## Culture-medium proteins of Vibrio parahaemolyticus RIMD 2210633 with T6SS2 inactivated by hcp2 deletion, compared with T6SS2-active bacteria

Type VI secretion systems export a tube of Hcp proteins capped by a VgrG spike, which carries toxic effectors, so deleting hcp stops secretion through that system. Both strains here lack hcp1, which inactivates T6SS1, and both express the regulator TfoX from an arabinose-inducible plasmid to switch on T6SS2. The strain lacking hcp2 as well, with no working T6SS2, is compared with the strain in which hcp2 is intact. Proteins were precipitated from filtered medium after 5 hours of growth in LB with arabinose at 30°C.

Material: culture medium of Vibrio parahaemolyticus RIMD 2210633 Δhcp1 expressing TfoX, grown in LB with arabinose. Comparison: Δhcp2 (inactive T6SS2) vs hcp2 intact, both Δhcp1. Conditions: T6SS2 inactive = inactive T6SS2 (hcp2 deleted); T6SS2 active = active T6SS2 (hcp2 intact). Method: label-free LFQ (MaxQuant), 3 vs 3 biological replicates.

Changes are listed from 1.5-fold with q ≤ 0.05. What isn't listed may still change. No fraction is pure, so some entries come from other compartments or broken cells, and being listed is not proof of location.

Of 1197 proteins compared, 2 were higher and 23 lower in “T6SS2 inactive” than in “T6SS2 active”.

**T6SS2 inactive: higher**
VPA1011 – L-allo-threonine aldolase [Q87HF4]; 3.3x, 3/3 agree
VP2917 – Uncharacterized protein [Q87KQ9]; 1.9x, 3/3 agree

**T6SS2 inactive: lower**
VP2395 – Cellulase domain-containing protein [Q87M63]; 2000x, 2/2 agree
VPA1027 – Hemolysin D [Q87HD8]; 1000x, 3/3 agree
VPA1026 – Phage_base_V domain-containing protein [Q87HD9]; 140x, 3/3 agree
VPA0347 – Uncharacterized protein [Q87JA6]; 8x, 3/3 agree
VP0848 – Dihydrolipoyllysine-residue succinyltransferase component of 2-oxoglutarate dehydrogenase complex [Q87RE9]; 3.6x, 3/3 agree
VP2518 – Acetyltransferase component of pyruvate dehydrogenase complex [Q87LU3]; 3.4x, 3/3 agree
rplC – Large ribosomal subunit protein uL3 [Q87T13]; 3.2x, 3/3 agree
rplB – Large ribosomal subunit protein uL2 [Q87T10]; 3.1x, 3/3 agree
pepA – Probable cytosol aminopeptidase [Q87LG8]; 3x, 3/3 agree
rplT – Large ribosomal subunit protein bL20 [P0A481]; 2.9x, 3/3 agree
rplU – Large ribosomal subunit protein bL21 [Q87SU4]; 2.9x, 3/3 agree
rpoC – DNA-directed RNA polymerase subunit beta' [Q87KQ5]; 2.6x, 3/3 agree
rpoB – DNA-directed RNA polymerase subunit beta [Q87KQ4]; 2.5x, 3/3 agree
rplA – Large ribosomal subunit protein uL1 [Q87KQ1]; 2.5x, 3/3 agree
pepB – Peptidase B [Q87S21]; 2.4x, 3/3 agree
groEL1 – Chaperonin GroEL 1 [Q9L7P5]; 2.1x, 3/3 agree
rpoA – DNA-directed RNA polymerase subunit alpha [Q87SZ0]; 2.1x, 3/3 agree
VP1101 – Cys regulon transcriptional activator [Q87QP8]; 2.1x, 3/3 agree
prs – Ribose-phosphate pyrophosphokinase [Q87RN8]; 1.9x, 3/3 agree
VP0847 – Oxoglutarate dehydrogenase (succinyl-transferring) [Q87RF0]; 1.9x, 3/3 agree
VP1602 – Glutamate dehydrogenase [Q87PB5]; 1.9x, 3/3 agree
VP1173 – Phage shock protein A [Q87QH6]; 1.8x, 3/3 agree

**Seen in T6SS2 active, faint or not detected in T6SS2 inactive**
hisI – Histidine biosynthesis bifunctional protein HisIE [Q87QK5]; 3/3 replicates

VP2395, a cellulase-domain protein encoded outside the T6SS2 gene cluster, falls most strongly in the medium of the mutant. It is followed by VPA1027, the product of the deleted hcp2 gene itself, and its neighbour VPA1026 from the T6SS2 gene cluster. The folds for these proteins are very large because they were barely detected in the mutant's medium. Smaller decreases in ribosomal proteins, RNA polymerase subunits and central metabolic enzymes more likely reflect differences in cell lysis than secretion by T6SS2.